ELF5A-1 (Eukaryotic translation initiation factor 5A-1) in Arabidopsis thaliana [Q9XI91]

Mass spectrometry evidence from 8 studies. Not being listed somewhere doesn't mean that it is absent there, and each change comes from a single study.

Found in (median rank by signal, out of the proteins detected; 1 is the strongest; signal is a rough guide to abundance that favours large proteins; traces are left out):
seedling (Arabidopsis thaliana with Actinacidiphila bryophytorum)  no. 530 of 2400 (1 study)
seedling (Arabidopsis thaliana with Actinacidiphila cocklensis)  no. 840 of 2400 (1 study)
embryo  no. 1300 of 1900 (1 study)
whole plant  no. 2700 of 7700 (2 studies, 1200 to 4200)
root  no. 2900 of 7100 (2 studies, 1700 to 4200)
mature pollen  no. 2200 of 3700 (1 study)

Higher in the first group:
ciaf1-1 mutant vs wild type Col-0, in leaves of mature rosette of Arabidopsis thaliana: 1.3× (n=2)
chs5 mutant vs Col-0 wild type, both mock-inoculated, in axenic Arabidopsis thaliana seedlings grown in vitro for 24 days: 5.2× (n=3)

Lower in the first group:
carbon starvation vs control with carbon, in Arabidopsis thaliana Col-0 plants: 1.7× (n=4)
nitrogen starvation vs control with nitrogen, in atg7 knockout, in Arabidopsis thaliana plants: 2.2× (n=4)